Manninotriose

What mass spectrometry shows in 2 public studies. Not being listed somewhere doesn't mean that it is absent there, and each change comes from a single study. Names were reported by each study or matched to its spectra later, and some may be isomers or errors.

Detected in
- fruit (Eriobotrya japonica): 1 study
- cecal contents (Mus musculus): 1 study
- cecal contents (Mus musculus with Eggerthella lenta): 1 study
- large intestine contents (Mus musculus): 1 study
- large intestine contents (Mus musculus with Eggerthella lenta): 1 study
- small intestine contents (Mus musculus): 1 study
- small intestine contents (Mus musculus with Eggerthella lenta): 1 study